# Neurospora crassa Mitochondrial-processing peptidase subunit alpha (mpp) [P23955]

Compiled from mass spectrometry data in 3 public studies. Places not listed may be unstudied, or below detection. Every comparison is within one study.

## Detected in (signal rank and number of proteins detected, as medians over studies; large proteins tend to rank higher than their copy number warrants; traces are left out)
conidia [#640 of 3600 (1 study)]
cultured cells [#770 of 3200 (2 studies, 620 to 920)]
mycelium [#1600 of 3600 (1 study)]